# Siderophores in culture supernatant of uropathogenic Escherichia coli UTI89 grown in M63 minimal medium

The uropathogenic strain UTI89 was grown for 18 hours in M63 minimal medium without added iron. Siderophores, small molecules that bacteria secrete to capture ferric iron, were then extracted from the culture supernatant by solid-phase extraction and measured by LC-MS. UTI89 carries gene clusters for several siderophores: enterobactin, its glucosylated form salmochelin, and yersiniabactin, whose pathway also yields the related thiazoline compound HPTT. Ferric chloride was added to the supernatant during workup, so both the free and the iron-bound forms of each siderophore were measured.

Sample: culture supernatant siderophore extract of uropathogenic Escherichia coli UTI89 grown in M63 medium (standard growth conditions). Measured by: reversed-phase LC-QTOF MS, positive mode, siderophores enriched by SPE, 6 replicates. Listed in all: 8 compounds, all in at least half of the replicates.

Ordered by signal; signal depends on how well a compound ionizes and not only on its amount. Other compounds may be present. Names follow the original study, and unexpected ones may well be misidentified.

Yersiniabactin-Fe; HPTT; Yersiniabactin; Enterobactin; HPTT-Fe; Salmochelin; Enterobactin-Fe; Salmochelin-Fe.

Yersiniabactin, its iron complex and HPTT have by far the largest signals. Enterobactin and salmochelin appear at much lower levels.